## Effect of the PGN4.9 TLR7/8 nanoadjuvant on the proteome of IL-4-polarised mouse bone marrow-derived macrophages

Mouse bone marrow-derived macrophages were polarised to an M2-like state with interleukin-4. They were then treated with PGN4.9 or left untreated. PGN4.9 is a polymer nanoparticle that disassembles in acidic lysosomes and releases the imidazoquinoline TLR7/8 agonist IMDQ through a cathepsin-cleavable linker. The nanoparticle is intended to reprogramme M2-like macrophages towards an M1-like phenotype with less acidic, less proteolytic lysosomes.

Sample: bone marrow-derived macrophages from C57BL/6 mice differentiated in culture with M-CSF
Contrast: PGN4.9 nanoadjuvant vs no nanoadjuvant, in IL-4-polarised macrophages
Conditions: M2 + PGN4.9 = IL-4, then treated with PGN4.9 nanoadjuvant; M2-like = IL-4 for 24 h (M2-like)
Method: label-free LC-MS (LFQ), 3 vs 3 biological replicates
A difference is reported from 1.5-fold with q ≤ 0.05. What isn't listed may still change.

Of 1425 proteins tested, 88 were higher and 53 lower in “M2 + PGN4.9” than in “M2-like”.

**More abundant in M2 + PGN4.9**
Prostaglandin G/H synthase 2 (Ptgs2): 64x, 3/3 agree
Sequestosome-1 (Sqstm1): 9x, 3/3 agree
Voltage-gated hydrogen channel 1 (Hvcn1): 8.5x, 3/3 agree
NAD kinase (Nadk): 6.6x, 2/2 agree
Mucosa-associated lymphoid tissue lymphoma translocation protein 1 homolog (Malt1): 6.3x, 3/3 agree
Fatty acid-binding protein, heart (Fabp3): 6.2x, 3/3 agree
Membrane-associated progesterone receptor component 1 (Pgrmc1): 6x, 2/2 agree
Phosphoribosyl pyrophosphate synthase-associated protein 1 (Prpsap1): 5.6x, 2/2 agree
Guanylate-binding protein 7 (Gbp7): 5.3x, 2/2 agree
UBX domain-containing protein 1 (Ubxn1): 5.1x, 3/3 agree
Monocyte differentiation antigen CD14 (Cd14): 4.8x, 3/3 agree
Long-chain-fatty-acid--CoA ligase 1 (Acsl1): 4.6x, 3/3 agree
AMP deaminase 3 (Ampd3): 4.5x, 3/3 agree
Cis-aconitate decarboxylase (Acod1): 4.4x, 3/3 agree
SERPINE1 mRNA-binding protein 1 (Serbp1): 4.4x, 3/3 agree
Microtubule-associated protein 4 (Map4): 4.2x, 3/3 agree
Microsomal glutathione S-transferase 1 (Mgst1): 3.8x, 3/3 agree
Large ribosomal subunit protein uL13 (Rpl13a): 3.7x, 3/3 agree
Small ribosomal subunit protein uS17 (Rps11): 3.6x, 3/3 agree
Zyxin (Zyx): 3.6x, 3/3 agree
Clathrin interactor 1 (Clint1): 3.5x, 3/3 agree
Y-box-binding protein 1 (Ybx1): 3.5x, 3/3 agree
NPC intracellular cholesterol transporter 2 (Npc2): 3.3x, 3/3 agree
Peptidyl-prolyl cis-trans isomerase FKBP4 (Fkbp4): 3.3x, 3/3 agree
RNA-binding protein FUS (Fus): 3.2x, 3/3 agree
Small ribosomal subunit protein uS10 (Rps20): 3.1x, 3/3 agree
Protein LYRIC (Mtdh): 3.1x, 3/3 agree
Nuclear factor NF-kappa-B p100 subunit (Nfkb2): 3.1x, 3/3 agree
Large ribosomal subunit protein eL21 (Rpl21): 3.1x, 2/2 agree
Integrin beta-1 (Itgb1): 3x, 3/3 agree
Syntaxin-7 (Stx7): 3x, 3/3 agree
Intercellular adhesion molecule 1 (Icam1): 3x, 3/3 agree
Far upstream element-binding protein 1 (Fubp1): 3x, 3/3 agree
Protein mono-ADP-ribosyltransferase PARP14 (Parp14): 3x, 3/3 agree
Thymosin beta-4 (Tmsb4x): 3x, 3/3 agree
RNA-binding protein Raly (Raly): 2.9x, 3/3 agree
Carbonic anhydrase 13 (Ca13): 2.9x, 3/3 agree
Large ribosomal subunit protein eL20 (Rpl18a): 2.9x, 3/3 agree
Caprin-1 (Caprin1): 2.8x, 2/2 agree
Adenosine kinase (Adk): 2.8x, 3/3 agree
Integrin alpha-5 (Itga5): 2.8x, 3/3 agree
Splicing factor 3B subunit 2 (Sf3b2): 2.7x, 3/3 agree
Kinesin light chain 2 (Klc2): 2.7x, 3/3 agree
Golgin subfamily A member 3 (Golga3): 2.7x, 3/3 agree
ATP-binding cassette sub-family F member 1 (Abcf1): 2.6x, 3/3 agree
Guanylate-binding protein 3 (Gbp3): 2.6x, 3/3 agree
E3 ubiquitin-protein ligase UBR4 (Ubr4): 2.6x, 3/3 agree
Lysophosphatidylcholine acyltransferase 2 (Lpcat2): 2.5x, 3/3 agree
Z-DNA-binding protein 1 (Zbp1): 2.4x, 3/3 agree
E3 ubiquitin-protein ligase DTX3L (Dtx3l): 2.4x, 3/3 agree
Protein mono-ADP-ribosyltransferase PARP9 (Parp9): 2.4x, 3/3 agree
EH domain-containing protein 1 (Ehd1): 2.3x, 3/3 agree
Guanylate-binding protein 2 (Gbp2): 2.3x, 3/3 agree
Vesicle-associated membrane protein-associated protein A (Vapa): 2.3x, 3/3 agree
2'-5'-oligoadenylate synthase-like protein 1 (Oasl1): 2.3x, 3/3 agree
Cullin-1 (Cul1): 2.3x, 3/3 agree
DnaJ homolog subfamily A member 1 (Dnaja1): 2.3x, 3/3 agree
Heme oxygenase 1 (Hmox1): 2.3x, 3/3 agree
Vasodilator-stimulated phosphoprotein (Vasp): 2.3x, 3/3 agree
Tyrosine-protein phosphatase non-receptor type 12 (Ptpn12): 2.3x, 3/3 agree
Cation-dependent mannose-6-phosphate receptor (M6pr): 2.2x, 3/3 agree
Small ribosomal subunit protein eS17 (Rps17): 2.2x, 3/3 agree
Ubiquitin-ribosomal protein eS31 fusion protein (Rps27a/Uba52/Ubb/…): 2.1x, 3/3 agree
Argininosuccinate synthase (Ass1): 2.1x, 3/3 agree
Short-chain specific acyl-CoA dehydrogenase, mitochondrial (Acads): 2.1x, 3/3 agree
ATP synthase peripheral stalk subunit b, mitochondrial (Atp5pb): 2.1x, 3/3 agree
Thioredoxin-like protein 1 (Txnl1): 2.1x, 3/3 agree
Interferon-activable protein 205-B (Ifi205b): 2.1x, 3/3 agree
Phosphoinositide 3-kinase adapter protein 1 (Pik3ap1): 2x, 3/3 agree
Probable ATP-dependent RNA helicase DDX17 (Ddx17): 2x, 3/3 agree
Regulator of chromosome condensation (Rcc1): 2x, 3/3 agree
EF-hand domain-containing protein D2 (Efhd2): 2x, 3/3 agree
Proteasome activator complex subunit 1 (Psme1): 2x, 3/3 agree
Nicastrin (Ncstn): 1.9x, 3/3 agree
Small ribosomal subunit protein eS21 (Rps21): 1.9x, 3/3 agree
Arf-GAP domain and FG repeat-containing protein 1 (Agfg1): 1.9x, 3/3 agree
Antiviral innate immune response effector IFIT1 (Ifit1): 1.9x, 3/3 agree
Elongation factor 1-delta (Eef1d): 1.9x, 3/3 agree
F-actin-capping protein subunit beta (Capzb): 1.9x, 3/3 agree
L-xylulose reductase (Dcxr): 1.9x, 3/3 agree
Peroxiredoxin-5, mitochondrial (Prdx5): 1.9x, 3/3 agree
Brain acid soluble protein 1 (Basp1): 1.9x, 3/3 agree
Large ribosomal subunit protein eL27 (Rpl27): 1.8x, 3/3 agree
Large ribosomal subunit protein eL8 (Rpl7a): 1.8x, 3/3 agree
Large ribosomal subunit protein eL18 (Rpl18): 1.7x, 3/3 agree
Nicotinamide phosphoribosyltransferase (Nampt): 1.6x, 3/3 agree
Actin-related protein 2/3 complex subunit 5 (Arpc5): 1.5x, 3/3 agree
Superoxide dismutase [Mn], mitochondrial (Sod2): 1.5x, 3/3 agree

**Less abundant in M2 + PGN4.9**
Transferrin receptor protein 1 (Tfrc): 6.3x, 2/2 agree
Serine/threonine-protein phosphatase PP1-gamma catalytic subunit (Ppp1cc): 4.2x, 2/2 agree
Calcium/calmodulin-dependent protein kinase type 1 (Camk1): 4.1x, 3/3 agree
Macrophage mannose receptor 1 (Mrc1): 4.1x, 3/3 agree
Vesicle transport through interaction with t-SNAREs homolog 1B (Vti1b): 4x, 3/3 agree
Ras suppressor protein 1 (Rsu1): 3.6x, 3/3 agree
Tumor necrosis factor alpha-induced protein 8-like protein 2 (Tnfaip8l2): 3.6x, 3/3 agree
Protein-L-isoaspartate(D-aspartate) O-methyltransferase (Pcmt1): 3.5x, 2/2 agree
Lysosomal acid lipase/cholesteryl ester hydrolase (Lipa): 3.5x, 3/3 agree
Lysosomal alpha-mannosidase (Man2b1): 3.4x, 3/3 agree
ATP synthase peripheral stalk subunit OSCP, mitochondrial (Atp5po): 3.4x, 3/3 agree
Golgi apparatus protein 1 (Glg1): 3.3x, 3/3 agree
Acid ceramidase (Asah1): 3x, 3/3 agree
Mitochondrial import receptor subunit TOM22 homolog (Tomm22): 2.9x, 3/3 agree
Prolow-density lipoprotein receptor-related protein 1 (Lrp1): 2.8x, 3/3 agree
Sterol O-acyltransferase 1 (Soat1): 2.7x, 3/3 agree
Ras GTPase-activating-like protein IQGAP2 (Iqgap2): 2.5x, 3/3 agree
Protein S100-A10 (S100a10): 2.5x, 3/3 agree
Hypoxanthine-guanine phosphoribosyltransferase (Hprt1): 2.4x, 3/3 agree
Large ribosomal subunit protein uL22 (Rpl17): 2.4x, 3/3 agree
Transmembrane glycoprotein NMB (Gpnmb): 2.3x, 3/3 agree
Platelet glycoprotein 4 (Cd36): 2.3x, 3/3 agree
Nucleophosmin (Npm1): 2.3x, 3/3 agree
Signal transducer and activator of transcription 2 (Stat2): 2.3x, 3/3 agree
Small ribosomal subunit protein uS8 (Rps15a): 2.3x, 3/3 agree
Proton-activated chloride channel (Pacc1): 2.2x, 3/3 agree
Cytoskeleton-associated protein 4 (Ckap4): 2.1x, 3/3 agree
Isocitrate dehydrogenase [NADP] cytoplasmic (Idh1): 2x, 3/3 agree
5'-3' exonuclease PLD4 (Pld4): 2x, 3/3 agree
V-type proton ATPase subunit E 1 (Atp6v1e1): 2x, 3/3 agree
Small ribosomal subunit protein uS15 (Rps13): 2x, 3/3 agree
SH3 domain-binding glutamic acid-rich-like protein 3 (Sh3bgrl3): 2x, 3/3 agree
Cytochrome c oxidase subunit 2 (Mtco2): 2x, 3/3 agree
CD180 antigen (Cd180): 1.9x, 3/3 agree
Estradiol 17-beta-dehydrogenase 11 (Hsd17b11): 1.9x, 3/3 agree
Actin-related protein 2/3 complex subunit 3 (Arpc3): 1.9x, 3/3 agree
Cathepsin D (Ctsd): 1.8x, 3/3 agree
Creatine kinase B-type (Ckb): 1.8x, 3/3 agree
Glutamate dehydrogenase 1, mitochondrial (Glud1): 1.8x, 3/3 agree
Electron transfer flavoprotein subunit alpha, mitochondrial (Etfa): 1.8x, 3/3 agree
Integrin alpha-M (Itgam): 1.7x, 3/3 agree
Serpin B6 (Serpinb6): 1.7x, 3/3 agree
Ras-related protein Rab-7a (Rab7a): 1.7x, 3/3 agree
RNA-binding protein 3 (Rbm3): 1.7x, 3/3 agree
Aldehyde dehydrogenase, mitochondrial (Aldh2): 1.7x, 3/3 agree
Xanthine dehydrogenase/oxidase (Xdh): 1.7x, 3/3 agree
Lysosomal protective protein (Ctsa): 1.6x, 3/3 agree
Neutral cholesterol ester hydrolase 1 (Nceh1): 1.6x, 3/3 agree
Protein Ahnak (Ahnak): 1.6x, 3/3 agree
Cathepsin B (Ctsb): 1.6x, 3/3 agree
Endoplasmin (Hsp90b1): 1.5x, 3/3 agree
V-type proton ATPase catalytic subunit A (Atp6v1a): 1.5x, 3/3 agree
Pyruvate kinase PKM (Pkm): 1.5x, 3/3 agree

Increases centre on Toll-like receptor and NF-κB signalling products, such as COX-2 (Ptgs2), Cd14, Acod1, Nfkb2, Malt1, Gbp7 and Zbp1, together with the autophagy adaptor p62 (Sqstm1). Decreases include the M2-associated mannose receptor (Mrc1), Cd36 and Gpnmb, and several lysosomal hydrolases (Lipa, Man2b1, Asah1, Ctsa). This pattern fits a shift away from the M2-like state and reduced lysosomal degradative capacity.